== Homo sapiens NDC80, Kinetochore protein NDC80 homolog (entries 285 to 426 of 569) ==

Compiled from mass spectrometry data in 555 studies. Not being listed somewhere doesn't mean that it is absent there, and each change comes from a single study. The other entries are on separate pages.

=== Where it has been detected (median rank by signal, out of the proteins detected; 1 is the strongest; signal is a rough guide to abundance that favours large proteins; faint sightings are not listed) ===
• naive pluripotent stem cells | rank 3000 of 4300 (1 study)
• HMC3 cells | rank 4100 of 8100 (2 studies, 3800 to 4300)
• iPSC-derived cardiac cells | rank 3800 of 6800 (1 study)
• OV81.2 cells | rank 3900 of 7200 (1 study)
• HT-29 cells | rank 4200 of 8300 (4 studies, 1400 to 5300)
• prostate cancer cells | rank 4600 of 9600 (1 study)
• Capan-2 cells | rank 3300 of 4900 (1 study)
• pluripotent stem cells | rank 3500 of 5600 (1 study)
• brain microvascular endothelial cells | rank 3400 of 5300 (3 studies, 3200 to 4500)
• LS174T cells | rank 3600 of 6000 (1 study)
• induced neurons | rank 4200 of 7800 (2 studies, 3600 to 4700)
• VL-17A cells | rank 3700 of 6100 (1 study)
• IGROV1 cells | rank 3400 of 5200 (1 study)
• IMR-90 cells | rank 4100 of 7500 (1 study)
• MelJuSo cells | rank 3900 of 6700 (1 study)
• SK-MEL-2 cells | rank 3900 of 6600 (1 study)
• pancreatic duct-like organoids | rank 3400 of 5000 (2 studies, 2500 to 4200)
• Huh7 cells (Homo sapiens with SARS coronavirus) | rank 3900 of 6500 (1 study)
• bone marrow plasma cells | rank 3700 of 5900 (1 study)
• SK-N-BE(2) cells | rank 3900 of 6600 (2 studies, 3600 to 4200)
• A549 cells | rank 4200 of 7500 (14 studies, middle half 3900 to 4700)
• HFFF2 cells | rank 4000 of 6700 (1 study)
• KM12L4a cells | rank 3600 of 5600 (1 study)
• MEG-01 cells | rank 4200 of 7400 (1 study)
• H4 cells | rank 3500 of 5100 (1 study)
• NCI-H2030 cells | rank 3700 of 5600 (2 studies, 3300 to 4100)
• placenta barrier model | rank 4200 of 7000 (1 study)
• SW620 cells | rank 4400 of 7300 (2 studies, 4200 to 4600)
• H441 cells | rank 4500 of 7700 (2 studies, 3900 to 5200)
• melanoma | rank 4400 of 7400 (2 studies, 4200 to 4600)
• MV4-11 cells | rank 4300 of 7000 (4 studies, 3000 to 4700)
• A549-hACE2 cells (Homo sapiens with Severe acute respiratory syndrome coronavirus 2) | rank 4200 of 6700 (1 study)
• A549 cells (Homo sapiens with Simian adenovirus Y25 with Severe acute respiratory syndrome coronavirus 2) | rank 4100 of 6400 (1 study)
• gastric cancer cell lines | rank 4500 of 7500 (1 study)
• double-positive cells | rank 4000 of 5800 (1 study)
• BE(2)-C cells | rank 4500 of 7400 (1 study)
• A549-hACE2 cells | rank 4300 of 6700 (1 study)
• peripheral blood mononuclear cells | rank 4400 of 6600 (1 study)
• liver sinusoidal endothelial cells | rank 4600 of 6800 (1 study)
• MCF10A cells | rank 4800 of 7400 (3 studies, 2900 to 5600)
• KM12SM cells | rank 4600 of 6700 (1 study)
• lentoid bodies | rank 5300 of 8700 (1 study)
• HMy2.C1R cells | rank 5000 of 7700 (1 study)
• A549 cells (Homo sapiens with Influenza A virus) | rank 5400 of 8800 (2 studies, 4800 to 6000)
• SW1463 cells | rank 5700 of 8600 (1 study)
• PSN1 cells | rank 5800 of 8900 (1 study)
• Merkel cell carcinoma xenograft tumor (Homo sapiens with Mus musculus) | rank 6500 of 11000 (1 study)
• kidney tubular epithelial cells | rank 6400 of 9200 (1 study)

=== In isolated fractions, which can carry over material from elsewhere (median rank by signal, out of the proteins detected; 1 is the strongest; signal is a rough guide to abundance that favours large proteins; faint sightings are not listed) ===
• MCF-12F cells, mitochondria | rank 300 of 2100 (1 study)
• MDA-MB-231 cells, mitochondria | rank 440 of 2100 (1 study)
• RPMI 8226 cells, cell surface | rank 420 of 1700 (1 study)
• T47D cells, mitochondria | rank 460 of 2100 (1 study)
• K562 cells, NP-40-soluble fraction | rank 870 of 5400 (1 study)
• fibroblasts, cytosol (Homo sapiens with Murine respirovirus) | rank 940 of 5900 (1 study)
• fibroblasts, cytosol | rank 960 of 6100 (1 study)
• fibroblasts, organelles | rank 1100 of 6700 (1 study)
• fibroblasts, organelles (Homo sapiens with Murine respirovirus) | rank 1100 of 6700 (1 study)
• BEAS-2B cells, nucleus | rank 860 of 3600 (1 study)
• fibroblasts, nucleus (Homo sapiens with Murine respirovirus) | rank 1500 of 6600 (1 study)
• fibroblasts, nucleus | rank 1500 of 6600 (1 study)
• HEK293T cells, microsomes | rank 1500 of 6400 (1 study)
• IMR-90 cells, insoluble fraction | rank 1700 of 7300 (1 study)

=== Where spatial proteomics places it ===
• nucleus | U2OS cells, Flp-In 293 cells, CFBE41o- cells

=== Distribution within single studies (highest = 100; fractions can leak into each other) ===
• SUM149PT cells 100, BT-20 cells 85, HCC1143 cells 81, HCC38 cells 79, down to HCC1419 cells 40
• HCC1937 cells 100, BT-549 cells 77, MDA-MB-468 cells 72, MDA-MB-231 cells 72, down to SUM185PE cells 34
• HEL92.1.7 cells 100, UT-7 cells 97, SKM-1 cells 82, THP-1 cells 78, down to MV4-11 cells 33
• COR-L24 cells 100, TT cells 68, SU.86.86 cells 56, KYSE-270 cells 40
• U2OS cells 100, RPE1 cells 76, HEK293T cells 46, HCT116 cells 43
• HLF cells 100, HLE cells 89, SNU-387 cells 82, PH5CH hepatocytes 67, down to HepG2 cells 5
• BLM cells 100, LPS141 cells 100, A431 cells 82, NCI-H2030 cells 78, down to MCF7 cells 19
• Panc 10.05 cells 100, MIA PaCa-2 cells 43, SW1990 cells 31, PANC-1 cells 25, down to HPAC cells 9
• U2OS cells 100, HEK293 cells 73, GAMG cells 54, K562 cells 47, down to RKO cells 2
• PH5CM-LTb1 cells 100, HLF cells 94, HLE cells 84, SNU-387 cells 76, down to HepG2 cells 5
• ES-2 cells 100, SK-OV-3 cells 61, NIH:OVCAR-3 cells 58, JHOC-5 cells 54, down to CaOV3 cells 18
• K562 cells 100, NOMO-1 cells 53, MOLM-16 cells 43
• MDA-MB-231 cells 100, BT-549 cells 74, MCF10A cells 4

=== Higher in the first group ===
• 22Rv1 prostate cancer cells vs benign RWPE-1 cells, both in MEM, in human 22Rv1 prostate cancer cells vs human RWPE-1 benign prostate epithelial cells: 1.6-fold (n=3)
• DZNep vs vehicle, mock-infected, in human A549-ACE2 cells: quantified only in mock DZNep (n=4)
• EBV infection (4 days) vs uninfected, in primary B cells isolated from human peripheral blood and cultured: 9.9-fold (n=3)
• EBV infection (7 days) vs uninfected, in primary B cells isolated from human peripheral blood and cultured: 10-fold (n=3)
• EBV infection (14 days) vs uninfected, in primary B cells isolated from human peripheral blood and cultured: 8.4-fold (n=3)
• EBV infection (28 days) vs uninfected, in primary B cells isolated from human peripheral blood and cultured: 6.9-fold (n=3)
• BT-549 triple-negative breast cancer cells vs non-tumorigenic MCF-10A cells, in human BT-549 breast cancer cells vs human MCF-10A breast epithelial cells: 12-fold (n=9)
• BRG1 knockout after 8 months vs early time point, in human HCT116 colorectal cancer cells: 1.6-fold (n=2)
• COX6B1 knockout vs wild type, in human HEK293 cells: 1.5-fold (n=3)
• day 11 vs day 7 of culture, in human hematopoietic stem cells cultured ex vivo: 3.3-fold (n=4)
• 10 h (G2) vs 0 h after release from palbociclib arrest, in human hTERT-RPE-1 cells synchronised with palbociclib: 1.6-fold (n=2)
• 15 h (M/early G1) vs 0 h after release from palbociclib arrest, in human hTERT-RPE-1 cells synchronised with palbociclib: 2.3-fold (n=2)
• FAM134A/B/C, TEX264 and CCPG1 quintuple knockout vs wild type, in day-12 induced neurons derived from human H9 embryonic stem cells: 1.4-fold (n=3)
• iPSC 201B7 vs parental dermal fibroblasts, in human induced pluripotent stem cells 201B7 vs human dermal fibroblasts HDF1388 in culture: 5-fold (n=3)
• JC polyomavirus infection (day 14) vs mock infection, in small extracellular vesicles from the supernatant of human iPSC-derived astrocytes: quantified only in JCPyV D14 (n=4)
• JC polyomavirus infection (day 21) vs mock infection, in small extracellular vesicles from the supernatant of human iPSC-derived astrocytes: quantified only in JCPyV D21 (n=4)
• JC polyomavirus infection (day 28) vs mock infection, in small extracellular vesicles from the supernatant of human iPSC-derived astrocytes: quantified only in JCPyV D28 (n=4)
• pitavastatin plus GGPP vs pitavastatin alone, in BRAF-inhibitor resistant cells, in human K029A melanoma cells: 1.7-fold (n=3)
• squamous cell carcinoma vs adenocarcinoma, in early-stage non-small cell lung cancer tumours: 1.6-fold (n=32)
• large cell carcinoma vs adenocarcinoma, in early-stage non-small cell lung cancer tumours: 1.6-fold (n=22)
• large cell neuroendocrine carcinoma vs adenocarcinoma, in early-stage non-small cell lung cancer tumours: 2.4-fold (n=10)
• cisplatin-resistant vs cisplatin-sensitive, in human MDA-MB-231 triple-negative breast cancer cells: 1.6-fold (n=3)
• MDA-MB-231 triple-negative breast cancer cells vs non-tumorigenic MCF-10A cells, in human MDA-MB-231 breast cancer cells vs human MCF-10A breast epithelial cells: 22-fold (n=9)
• doxycycline-induced EWSR1-FLI1 knockdown vs untreated, in human MHH-ES-1 Ewing sarcoma cells with doxycycline-inducible EWSR1-FLI1 shRNA: 1.9-fold (n=3)
• wheldone (1 µM, 24 h) vs DMSO, in human OV231 ovarian cancer cells: 1.5-fold (n=3)
• PC3 prostate cancer cells vs benign RWPE-1 cells, both in MEM, in human PC3 prostate cancer cells vs human RWPE-1 benign prostate epithelial cells: 1.8-fold (n=3)
• signet ring carcinoma cells vs non-cancerous epithelial cells, in laser-microdissected cells from formalin-fixed prostate tissue of a patient with signet ring cell carcinoma: quantified only in signet ring cells (n=3)
• STAU1 knockdown vs control, in human RD embryonal rhabdomyosarcoma cells: 2.7-fold (n=3)
• 48 h after enzymatic dissociation vs undissociated monolayer, in human induced pluripotent stem cell-derived retinal pigment epithelium monolayers: 3-fold (n=3)
• CPSF6 knockdown vs non-silencing control, both at 32 °C, in human U-2 OS osteosarcoma cells: 1.7-fold (n=4)
• 32 °C vs 37 °C in CPSF6 knockdown cells, in human U-2 OS osteosarcoma cells: 1.7-fold (n=4)

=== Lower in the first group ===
• 6 Gy irradiation (48 h) vs untreated, in PBRM1 knockout cells, in human 1BR3-hTERT immortalized fibroblasts: 2.2-fold (n=2)
• PeS-9 (4 µM, 4 h) vs DMSO vehicle, in human 22Rv1 prostate cancer cells: 1.5-fold (n=3)
• auranofin vs untreated control, in human A375 melanoma cells: 2.8-fold (n=3)
• vemurafenib (24 h) vs untreated, in human A375 melanoma cells: 1.5-fold (n=3)
• riboflavin-deficient vs 1 µM riboflavin medium, 144 h, in human A375 melanoma cells: 4.2-fold (n=5)
• CR-1-31-B (10 nM, 36 h) vs DMSO, in human A375 melanoma cells: 2-fold (n=4)
• SARS-CoV-2 infection (24 h) vs mock, in human A549-ACE2 cells: 3.1-fold (n=4)
• SARS-CoV-2 infection (24 h) vs uninfected, in human A549-ACE2 cells: 1.3-fold (n=2)
• LPS (24 h) vs untreated, in differentiated polarized monolayers of human ARPE-19 cells: 1.7-fold (n=3)
• tazemetostat vs DMSO, wild-type HIV-1 infection, in human CD4+ T cells infected in vitro with wild-type HIV-1: 1.6-fold (n=6)
• day 70 vs day 0 of differentiation, in human cerebral organoids derived from stem cells: 1.7-fold (n=4)
• day 120 vs day 0 of differentiation, in human cerebral organoids derived from stem cells: 1.9-fold (n=4)
• differentiated cells vs stem cells, in differentiated epithelial cells of human colon organoids grown in vitro vs stem cells of human colon organoids grown in vitro: 2.1-fold (n=3)
• cortical organoids (IDMA medium) vs undifferentiated iPSCs, in 10-week cortical organoids differentiated from human induced pluripotent stem cells vs human induced pluripotent stem cells (UCLiOO017-A-1 line): quantified only in iPSC (n=3)
• covalent PIN1 inhibitor CL41 vs DMSO, in cultured human cells: 1.3-fold (n=2)
• FBL knockdown vs scrambled control, 96 h, in cultured human cells: 1.8-fold (n=3)
• STM METTL3 inhibitor vs DMSO, in cultured human cells: 1.5-fold (n=4)
• conversion into adipocyte-like cells vs non-converted fibroblasts, in normal human dermal fibroblasts cultured in vitro: quantified only in Fibroblasts (n=6)
• 14 days of differentiation (PBS) vs undifferentiated, in human neural stem cells differentiated in culture for 14 days vs human neural stem cells in culture: 1.6-fold (n=3)
• GC7 vs untreated, in human DU145 prostate cancer cells: 1.5-fold (n=3)
• embryoid body differentiation vs undifferentiated stem cells, in embryoid bodies differentiated from human HS980 embryonic stem cells vs human HS980 embryonic stem cells: 1.4-fold (n=3)
• orthochromatic stage vs polychromatophilic stage, in FACS-sorted erythroid cells from in vitro differentiation of human CD34+ hematopoietic stem and progenitor cells: 2-fold (n=4)
• HSV-1 infection 72 h vs 0 h, in human gingival fibroblasts cultured in vitro: 1.5-fold (n=3)
• 5 µM FRB44 vs untreated, in patient-derived GNS166 glioma stem cells cultured as adherent neural stem cell cultures: 1.5-fold (n=4)
• 5 µM FRB56 vs untreated, in patient-derived GNS166 glioma stem cells cultured as adherent neural stem cell cultures: 1.6-fold (n=4)
• YRDC knockdown vs control knockdown, both in high threonine medium, in human GSC456 glioblastoma stem cells: 1.6-fold (n=4)
• USP18 knockout vs wild type, both treated with IFN, in human HAP1 cells: 1.6-fold (n=3)
• gefitinib-resistant HCC827/GR vs parental HCC827, in human HCC827 lung adenocarcinoma cells: 130-fold (n=3)
• TGFB1 (10 ng/mL, 48 h) vs untreated, in human HCCLM3 hepatocellular carcinoma cells: 2-fold (n=3)
• auxin-induced UPF1 depletion (24 h) vs DMSO, in human HCT116 cells with auxin-inducible degron-tagged UPF1: 1.6-fold (n=4)
• BI03058451 (1 µM, 24 h) vs DMSO, in human HEK293 cells: 1.7-fold (n=3)
• cycloheximide (100 µg/ml, 24 h) vs DMSO, in human HEK293 cells: 1.5-fold (n=3)
• CC-885 (1 µM, 24 h) vs DMSO, in human HEK293 cells: 1.6-fold (n=3)
• hypoxia (1% O2, 1 week) vs normoxia (21% O2), in human HEK293 wild-type cells: 1.7-fold (n=3)
• narciclasine (24 h) vs DMSO, in human HMC3 microglial cells: 2.3-fold (n=3)